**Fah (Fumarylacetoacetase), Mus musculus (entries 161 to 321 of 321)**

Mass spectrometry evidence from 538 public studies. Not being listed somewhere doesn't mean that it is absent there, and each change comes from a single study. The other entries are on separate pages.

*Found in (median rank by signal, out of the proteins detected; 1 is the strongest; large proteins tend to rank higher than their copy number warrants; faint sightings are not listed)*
• cortical cultures; rank 2900 of 4200 (1 study)
• intestine; rank 3300 of 5300 (2 studies, 1800 to 4900)
• forebrain excitatory neurons; rank 3100 of 4700 (1 study)
• splenic red pulp macrophages; rank 3700 of 6400 (1 study)
• marginal zone B cells; rank 3200 of 4900 (1 study)
• splenic marginal zone B cells; rank 3300 of 4900 (1 study)
• cytotoxic T cells; rank 3800 of 6800 (3 studies, 3400 to 4500)
• CD4+ T cells; rank 3800 of 6600 (4 studies, 3000 to 4400)
• distal colon; rank 3700 of 6000 (1 study)
• spinal cord macrophages; rank 4500 of 8400 (1 study)
• mIMCD3 cells; rank 3600 of 5400 (1 study)
• microglia; rank 4200 of 7400 (3 studies, 4000 to 4600)
• CD8+ T cells; rank 4400 of 7400 (6 studies, 3700 to 5400)
• J774A.1 cells; rank 4000 of 5900 (1 study)
• hippocampal graft (Homo sapiens with Mus musculus); rank 4600 of 7600 (1 study)
• activated B cells; rank 4800 of 7800 (2 studies, 4600 to 4900)
• T cells; rank 4800 of 7400 (1 study)
• B cells; rank 4700 of 7000 (2 studies, 4100 to 5200)
• posterior presomitic mesoderm; rank 5000 of 7400 (1 study)
• bone marrow-derived macrophages; rank 5400 of 7800 (3 studies, 1900 to 5500)
• MIN6 cells; rank 5600 of 8300 (1 study)

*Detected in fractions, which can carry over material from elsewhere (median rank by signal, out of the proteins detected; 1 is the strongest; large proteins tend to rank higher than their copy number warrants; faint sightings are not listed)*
• liver, cytoplasm; rank 44 of 6600 (1 study)
• hepatocytes, culture medium; rank 34 of 1400 (1 study)
• liver, membranes; rank 100 of 3500 (1 study)
• liver, post-nuclear supernatant; rank 140 of 3800 (1 study)
• primary hepatocytes, culture medium; rank 120 of 2900 (1 study)
• liver, nuclear extract; rank 320 of 6500 (1 study)
• gonadal white adipocytes, culture medium; rank 340 of 6900 (1 study)
• liver, mitochondria; rank 260 of 2200 (3 studies, 130 to 510)
• cancer-associated fibroblasts, culture medium; rank 360 of 3400 (1 study)
• liver, extracellular vesicles; rank 230 of 1400 (1 study)
• kidney, nuclear extract; rank 600 of 7200 (1 study)
• brain, membranes; rank 270 of 1100 (1 study)
• mesothelial cells, cytosol; rank 540 of 4200 (1 study)
• primary hepatocytes, insoluble fraction; rank 430 of 2200 (1 study)
• brain and spinal cord, myelin; rank 700 of 4400 (1 study)
• liver, nucleus; rank 600 of 2800 (1 study)
• embryonic fibroblasts, cytoplasm; rank 520 of 2000 (1 study)
• dermal microvascular endothelial cells, extracellular vesicles; rank 840 of 3300 (1 study)
• small intestinal epithelial cells, cytosol; rank 1100 of 4900 (1 study)
• brain, synaptoneurosomes; rank 1100 of 4300 (1 study)
• C2C12 cells, cytoplasm; rank 1800 of 6900 (1 study)
• hippocampus, cytosol; rank 1900 of 7800 (1 study)
• cerebral cortex, cytosol; rank 2000 of 8200 (1 study)
• cerebral cortex, synaptosomes; rank 2400 of 8100 (1 study)

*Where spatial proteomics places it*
• cytosol; kidney, liver
• cytoplasm; liver

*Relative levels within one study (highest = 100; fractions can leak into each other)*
• right ventricle 100, left ventricle 79, left atrium 28, right atrium 22
• liver 100, kidney 53, skeletal muscle 27, lung 26, down to spleen 21
• liver 100, kidney 59, brain 17
• kidney 100, spleen 1
• tendon 100, skeletal muscle 50, muscle-tendon junction 47
• liver 100, kidney 43, brain 18
• kidney 100, liver 85, gonadal adipose tissue 47, subcutaneous white adipose tissue 41, down to large intestine 2
• dorsal spinal cord 100, sciatic nerve 49, dorsal root ganglion 36, paw skin 23
• fractions of 4T1 cells: motile vesicles 100, small extracellular vesicles 68, 2800 g pellet 59, large extracellular vesicles 55, down to blebbisomes 18

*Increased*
• trametinib plus nintedanib (3 days) vs untreated — secreted proteins in concentrated culture supernatant of mouse 9091 pancreatic cancer cells — 1.8-fold (n=3)
• trametinib plus nintedanib (7 days) vs untreated — secreted proteins in concentrated culture supernatant of mouse 9091 pancreatic cancer cells — 2.3-fold (n=3)
• Myc knockout vs control — splenic follicular B cells from mice, sorted and activated in culture with anti-IgM and IL-4 for 24 h — 1.7-fold (n=3)
• TLR9 ligand added vs none, in wild-type B cells stimulated with anti-IgM and anti-CD40 — splenic CD23+ B cells from mice, purified and stimulated in vitro — 1.6-fold (n=4)
• TLR9 ligand added vs none, in Rock1 knockout B cells stimulated with anti-IgM and anti-CD40 — splenic CD23+ B cells from mice, purified and stimulated in vitro — 1.9-fold (n=4)
• high-fat diet vs chow diet, both without exercise — blood plasma of male C57BL/6J mice — quantified only in HFD sedentary (n=11)
• 5 days after Trypanosoma brucei brucei infection vs before infection, in control Black mice — blood plasma of C57BL/6 (Black) mice — 15-fold (n=4)
• 5 days after Trypanosoma brucei brucei infection vs before infection, in haptoglobin-knockout mice — blood plasma of haptoglobin-knockout mice — 22-fold (n=4)
• 12 days after Trypanosoma brucei brucei infection vs before infection, in control Black mice — blood plasma of C57BL/6 (Black) mice — 4.9-fold (n=3)
• 12 days after Trypanosoma brucei brucei infection vs before infection, in haptoglobin-knockout mice — blood plasma of haptoglobin-knockout mice — 4.7-fold (n=3)
• adenine-induced chronic kidney disease vs control diet, both vehicle-treated — tibial bone marrow of adult male C57BL/6JCrl mice — 1.8-fold (n=5)
• 4 weeks vs 1 week of age — brain of C57BL/6J mice — 2.8-fold (n=9)
• sorafenib vs DMSO — C2C12 mouse myotubes — 1.6-fold (n=3)
• SGC-0946 vs DMSO — mouse CD8 T cells activated and expanded in culture for 8 days — 1.8-fold (n=4)
• Beng50 vs untreated, wild-type cells — cultured mouse cells with wild-type ZNG1 — quantified only in WT Beng50 (n=4)
• day 3 vs day 0 of reprogramming, wild-type — mouse embryonic fibroblasts and early iPSC colonies during reprogramming with Yamanaka factors — 4.4-fold (n=3)
• day 3 vs day 0 of reprogramming, CYLD-deficient — mouse embryonic fibroblasts and early iPSC colonies during reprogramming with Yamanaka factors — 4.5-fold (n=3)
• 50 nM rapamycin (40 h) vs DMSO in Elp3 knockout cells — mouse EPP2 pancreatic cancer cells with doxycycline-induced Cas9 — 1.7-fold (n=5)
• 18 months vs 10 weeks of age — frontal cortex of wild-type mice — 1.7-fold (n=4)
• 96 h vs 0 h — mouse embryonic stem cell-derived gastruloids — 2.1-fold (n=3)
• 120 h vs 0 h — mouse embryonic stem cell-derived gastruloids — 3.1-fold (n=3)
• 72 h vs 0 h — mouse embryonic stem cell-derived gastruloids — 1.6-fold (n=3)
• 4 weeks vs 1 week of age — kidney of C57BL/6J mice — 5.7-fold (n=10)
• old (20 months) vs young (3 months) — left ventricle of male C57BL/6J mice — 1.6-fold (n=5)
• NPLC0393 vs no NPLC0393, both with CCl4 — liver of male C57BL/6 mice — 1.4-fold (n=3)
• 4 weeks vs 1 week of age — liver of C57BL/6J mice — 1.7-fold (n=10)
• p62 T352A knock-in vs p62 wild type, both with hepatocyte Atg7 knockout — cytoplasmic fraction of livers from 3-month-old C57BL/6 mice — 1.5-fold
• 32 °C vs 37 °C, both in 350 mOsm/l medium — quiescent primary lung fibroblasts from mice, grown to confluence in culture — 1.3-fold (n=2)
• IgE, IL-4 and IL-33 vs untreated — cultured primary mouse mast cells — 1.6-fold (n=4)
• P0 vs E17 — neocortex lysate of CD-1 mice — 2.7-fold (n=3)
• beta-cell Vps41 knockout vs floxed control — pancreatic islets of female mice — 1.8-fold (n=3)
• Mfn2 knockout vs control, at 8 weeks — YFP-high sorted Purkinje neurons of mice — 1.9-fold (n=3)
• 4 weeks vs 1 week of age — spleen of C57BL/6J mice — 2.3-fold (n=10)
• high-fat diet in low responders vs control diet — subcutaneous white adipose tissue of adult male C57BL/6 mice — 1.7-fold (n=5)
• cold (5 °C) vs thermoneutral (30 °C), 3 weeks — subcutaneous white adipose tissue of male C57BL/6J mice — 1.6-fold (n=5)
• Mov10l1 conditional knockout vs littermate control — testes of adult mice — 1.8-fold (n=5)

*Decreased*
• LPS + IL-4 stimulation vs naive — primary B cells from mouse lymph nodes, activated in culture — 2.9-fold (n=3)
• activated vs naive — primary B cells from mouse lymph nodes — 3.6-fold (n=3)
• LPS and IL-4 (24 h) vs naive — CD19+ B cells sorted from lymph nodes of adult C57BL/6 mice — 2.8-fold (n=3)
• anti-IgM (40 h) vs naive — B cells purified from lymph nodes of adult C57BL/6 mice — 3.9-fold (n=3)
• anti-IgM + anti-CD40 (40 h) vs naive — B cells purified from lymph nodes of adult C57BL/6 mice — 3.5-fold (n=3)
• anti-IgM + anti-CD40 + IL-4 (40 h) vs naive — B cells purified from lymph nodes of adult C57BL/6 mice — 2.2-fold (n=3)
• anti-IgM + IL-4 (40 h) vs naive — B cells purified from lymph nodes of adult C57BL/6 mice — 2.7-fold (n=3)
• bispecific anti-sclerostin/DKK1 antibody vs vehicle, in chronic kidney disease mice — tibial bone marrow of adult male C57BL/6JCrl mice — 1.7-fold (n=5)
• 12 weeks high-fat diet vs chow diet, in wild type — brown adipose tissue of mice — 2-fold (n=4)
• CD3/CD28 stimulation for 48 h vs not stimulated, Foxk1 knockout — CD8+ T cells from wild-type mice — 2-fold (n=4)
• neonatal vs normal-hearing adult — cochleae of male BALB/c mice vs cochleae of adult male BALB/c mice — 4.2-fold (n=3)
• CYLD-deficient vs wild-type, day 3 of reprogramming — mouse embryonic fibroblasts and early iPSC colonies during reprogramming with Yamanaka factors — 1.7-fold (n=3)
• CYLD-deficient vs wild-type, day 4 of reprogramming — mouse embryonic fibroblasts and early iPSC colonies during reprogramming with Yamanaka factors — 1.8-fold (n=3)
• 48 h of epiblast-like cell induction vs untreated — mouse embryonic stem cells (E14TG2a) differentiated towards epiblast-like cells — 1.7-fold (n=4)
• epiblast-like stem cells (72 h) vs 2iL ground state — mouse E14Tg2a embryonic stem cells — 2.4-fold (n=3)
• 2iL to serum/LIF for 3 days vs 2iL — mouse E14Tg2a embryonic stem cells — 2.2-fold (n=3)
• 2i + LIF medium vs serum + LIF medium — 46C mouse embryonic stem cells — 1.9-fold (n=2)
• epiblast-like cells (48 h differentiation) vs naive embryonic stem cells, both wild type — epiblast-like cells differentiated for 48 h from mouse J1 embryonic stem cells vs naive mouse J1 embryonic stem cells cultured in 2i/LIF — 2.4-fold (n=3)
• 8 weeks high-fat diet vs 8 weeks regular chow — epididymal visceral white adipose tissue of mice — 3.2-fold (n=5)
• 4 weeks high-fat diet then 4 weeks chow vs 8 weeks regular chow — epididymal visceral white adipose tissue of mice — 4-fold (n=5)
• medium from Atg7 knockout adipocytes vs medium from wild type adipocytes, both on high-fat diet — medium conditioned for 24 h by gonadal white adipose tissue adipocytes from high-fat-diet-fed mice — 2.6-fold (n=4)
• heterozygous Chchd10 mutant knock-in vs wild type — heart tissue of mice — 2.1-fold (n=4)
• AAV wild-type Rbm20 vs PBS, in wild-type mice — hearts of mice — 1.5-fold (n=4)
• Rbm20-R636Q homozygous (DCM) vs wild type, both given PBS — hearts of mice — 2.1-fold (n=4)
• Rbm20 P635L knock-in vs wild type — NP-40 soluble fraction of left ventricles of 14-17 week old mice — 1.7-fold (n=6)
• Rbm20 R636Q knock-in vs wild type — NP-40 soluble fraction of left ventricles of 14-17 week old mice — 2-fold (n=6)
• Rbm20 knockout vs wild type — NP-40 soluble fraction of left ventricles of 14-17 week old mice — 1.5-fold (n=4)
• unilateral ureteral obstruction vs sham operation — kidney of adult mice — 5.9-fold (n=5)
• ischemia-reperfusion injury vs sham, both on control diet — kidney of male mice — 1.7-fold (n=3)
• liver-specific Uox knockout vs control — kidney of mice with hepatocyte-specific Uox deletion and control mice — 1.7-fold (n=6)
• DEN-induced tumor vs saline-treated liver — mitochondria isolated from liver of adult C3H/HeJ mice — 2.4-fold (n=8)
• DEN-induced tumor vs nontumor tissue of DEN-treated mice — mitochondria isolated from liver of adult C3H/HeJ mice — 2-fold (n=9)
• hepatocyte-specific HyD-LIR-Venus expression (Alb-Cre) vs HyD-LIR flox/flox control without Cre — livers of 5-week-old HyD-LIR flox/flox mice — 2-fold
• CCl4 vs olive oil control — liver of male C57BL/6 mice — 1.6-fold (n=3)
• MYC-driven hepatocellular carcinoma (MYC on) vs normal liver (MYC off) — liver of LAP-tTA/tetO-MYC mice — 31-fold (n=9)
• hepatocyte Tsc1 knockout with RagA GTP vs wild type — livers of adult female mice after 24 h fasting — 1.4-fold (n=4)
• liver-specific Lonp1 knockout vs wild type — liver of mice — 1.9-fold (n=3)
• hepatocyte-specific Atg7 knockout vs control — cytoplasmic fraction of livers from 3-month-old C57BL/6 mice — 1.7-fold
• osmotic stress (sucrose 450 mosm/L, 24 h) vs control medium, both mock transfected — mouse embryonic fibroblast (MEF) cells — 3.4-fold (n=5)
• osmotic stress (sucrose 450 mosm/L, 24 h) vs control medium, both Bpgm knockdown — mouse embryonic fibroblast (MEF) cells — 2.8-fold (n=5)
• overfeeding-induced obesity vs ad libitum obesity — conditioned medium from ex vivo cultured perigonadal adipose tissue of adult male C57BL/6J mice — 1.5-fold (n=5)
• Pkp2 conditional knockout vs control — right ventricle of mice — 1.4-fold (n=5)
• smooth muscle-specific LRP1 knockout vs wild type — superior mesenteric artery of 14-week-old mice — quantified only in wild type (n=4)
• Pax6+/- mutant vs Pax6+/+ control, basal tears — tears of adult female mice — 2.4-fold (n=5)

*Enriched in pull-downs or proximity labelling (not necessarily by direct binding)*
• CLOCK pull-down vs IgG control, ZT7 — chromatin immunoprecipitates from formaldehyde-crosslinked lung of C57BL/6N mice — quantified only in CLOCK ZT7 (n=3)

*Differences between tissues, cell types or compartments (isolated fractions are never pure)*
• MoVes vs small EVs — extracellular vesicles from mouse 4T1 breast cancer cells — 1.7-fold higher (n=3)
• MoVes vs large EVs — extracellular vesicles from mouse 4T1 breast cancer cells — 1.6-fold higher (n=3)
• abscess interface vs cortex, 10 days post infection — Mus musculus — 11-fold lower (n=2)
• isolated brain endothelial cells vs full brain tissue — Mus musculus — 3.2-fold lower (n=4)
• dorsal spinal cord vs dorsal root ganglia — Mus musculus — 2.7-fold higher (n=6)
• GFP-positive vs reporter-negative cells — FACS-sorted cells from mouse embryonic stem cell-derived gastruloids — 1.6-fold higher (n=3)
• kidney vs brain — Mus musculus — 3.5-fold higher (n=2)
• kidney vs brain — Mus musculus — 2.4-fold higher (n=2)
• kidney vs liver, ZT4 — Mus musculus nuclear extract — 1.9-fold lower (n=3)
• kidney vs liver, ZT10 — Mus musculus nuclear extract — 3.8-fold lower (n=3)
• abscess vs cortex, 4 days post infection — Mus musculus — 3.1-fold lower (n=3)
• abscess vs cortex, 10 days post infection — Mus musculus — 11-fold lower (n=2)
• left atrium vs left ventricle — heart tissue of mice — 2.8-fold lower (n=3)
• liver vs kidney — Mus musculus — 1.9-fold higher (n=4)
• liver vs brain — Mus musculus — 6-fold higher (n=2)
• pericentric heterochromatin vs whole nuclei, liver — Mus musculus liver — 21-fold lower (n=3)
• liver vs brain — Mus musculus — 5.6-fold higher (n=2)
• lung vs liver — Mus musculus membranes — 490-fold lower (n=3)
• lung vs liver, ZT7 — Mus musculus nuclear extract — 9.3-fold lower (n=3)
• lung vs liver, ZT10 — Mus musculus nuclear extract — 95-fold lower (n=3)
• right atrium vs right ventricle — heart tissue of mice — 4-fold lower (n=3)
• tendon vs central muscle — soleus muscle of mice, dissected into parts — 2-fold higher (n=4)
• tendon vs muscle-tendon junction — soleus muscle of mice, dissected into parts — 1.7-fold higher (n=4)

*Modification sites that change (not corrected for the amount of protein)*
• S84 phosphorylation (P35505): TNF vs untreated, both insulin-stimulated — mouse 3T3-L1 adipocytes differentiated in culture — 1.5-fold lower (n=4)